# Mus musculus Protein FAM83D (Fam83d)

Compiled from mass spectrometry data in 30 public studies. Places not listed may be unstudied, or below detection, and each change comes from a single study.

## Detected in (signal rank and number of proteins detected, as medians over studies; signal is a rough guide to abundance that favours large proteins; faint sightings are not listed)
MIN6 cells  rank 2200 of 8300 (1 study)
MH22a cells  rank 3000 of 6300 (1 study)
embryonic stem cells  rank 3400 of 6400 (9 studies, middle half 2800 to 3800)
spermatogonia  rank 3000 of 4600 (1 study)
ML-1 cells  rank 4000 of 7000 (1 study)
Hepa 1-6 cells  rank 4500 of 7800 (1 study)
E0771 cells  rank 4000 of 6000 (1 study)
lung adenocarcinoma cells  rank 3900 of 5500 (1 study)
embryonic fibroblasts  rank 4800 of 7700 (1 study)
B16-F10 cells  rank 5000 of 7400 (1 study)
somites  rank 5500 of 7800 (1 study)

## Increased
activated OT-1 CD8 T cells expanded in culture from mouse lymph nodes, fixed and sorted by cell cycle phase | late G1 (high phospho-Rb) vs G0/early G1 (low phospho-Rb) | 1.9× (n=3)
activated OT-1 CD8 T cells expanded in culture from mouse lymph nodes, fixed and sorted by cell cycle phase | G2 and M phase vs late G1 phase | 2.1× (n=3)
mouse E14Tg2a embryonic stem cells | 2iL to serum/LIF for 1 day vs 2iL | 1.7× (n=3)
intestinal epithelial cells isolated from the colon of mice | wild-type Citrobacter rodentium infection vs uninfected | 2.3× (n=2)
mouse kidney medullary (KM) cells | ethanol vs untreated, in wild-type cells | quantified only in WT EtOH (n=3)
Lin-negative leukemia stem cells sorted from spleens of leukemic mice | Slc6a6 (TauT) knockout vs wild type | 1.7× (n=5)
murine T cells | hypoxia vs normoxia, wild type | 2.1× (n=4)

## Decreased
mouse embryonic stem cells (E14TG2a) differentiated towards epiblast-like cells | 72 h of epiblast-like cell induction vs untreated | 1.6× (n=4)
mouse EPP2 pancreatic cancer cells with doxycycline-induced Cas9 | Elp3 knockout vs control, both with 50 nM rapamycin | 1.8× (n=5)
mouse EPP2 pancreatic cancer cells with doxycycline-induced Cas9 | 50 nM rapamycin (40 h) vs DMSO in Ctu1 knockout cells | 2× (n=5)
mouse EPP2 pancreatic cancer cells with doxycycline-induced Cas9 | 50 nM rapamycin (40 h) vs DMSO in Elp3 knockout cells | 2.2× (n=5)
mouse embryonic stem cell-derived gastruloids | 72 h vs 0 h | 1.9× (n=3)
mouse embryonic stem cell-derived gastruloids | 96 h vs 0 h | 1.8× (n=3)
mouse embryonic stem cell-derived gastruloids | 120 h vs 0 h | 1.8× (n=3)
sorted male germ cells from mouse testis | round spermatids vs late diplotene spermatocytes | 3.5× (n=3)

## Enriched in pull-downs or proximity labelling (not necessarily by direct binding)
anti-FLAG pull-downs from Eif4a2-knockout mouse embryonic stem cells | FLAG-Eif4a2 PTC pull-down vs empty FLAG vector | quantified only in Eif4a2 PTC (n=3)

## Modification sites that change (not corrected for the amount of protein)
S454 phosphorylation (Q9D7I8): mouse Ba/F3 pro-B cells expressing JAK2 V617F | Ybx1 shRNA knockdown vs non-targeting shRNA | 2.2× higher (n=4)
S454 phosphorylation (Q9D7I8): mouse NIH3T3 cell clones stably expressing human Erk1 | day 3 vs day 1 after plating, wild-type Erk1 | 4.7× lower (n=3)
S454 phosphorylation (Q9D7I8): mouse NIH3T3 cell clones stably expressing human Erk1 | day 3 vs day 1 after plating, Erk1 R84H | 3.2× lower (n=3)
S458 phosphorylation (Q9D7I8): mouse embryonic stem cells grown in SILAC medium | etoposide (0.5 µM, 4 h) vs untreated | 1.6× higher (n=2)
S458 phosphorylation (Q9D7I8): mouse NIH3T3 cell clones stably expressing human Erk1 | day 3 vs day 1 after plating, wild-type Erk1 | 3.7× lower (n=3)
S458 phosphorylation (Q9D7I8): mouse NIH3T3 cell clones stably expressing human Erk1 | day 3 vs day 1 after plating, Erk1 R84H | 2.4× lower (n=3)